== Rattus norvegicus Slc5a12, Solute carrier family 5 member 12 ==

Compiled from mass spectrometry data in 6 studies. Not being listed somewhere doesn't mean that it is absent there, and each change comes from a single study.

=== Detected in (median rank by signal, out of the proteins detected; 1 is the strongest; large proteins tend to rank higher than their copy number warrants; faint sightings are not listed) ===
  kidney tubules [#690 of 5900 (1 study)]
  glomerulus [#1100 of 6200 (1 study)]
  kidney [#1200 of 6200 (4 studies, 950 to 1600)]

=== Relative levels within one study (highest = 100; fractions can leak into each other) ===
  kidney 100

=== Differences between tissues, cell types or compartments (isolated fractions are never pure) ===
  Rattus norvegicus; kidney vs liver: quantified only in kidney (n=3)
  Rattus norvegicus; lung vs kidney: quantified only in kidney (n=4)

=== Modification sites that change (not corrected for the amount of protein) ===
  T481 phosphorylation (F1LWL8): kidney of Wistar rats; cyclosporine A (3 weeks) vs saline vehicle: 1.4× lower (n=4)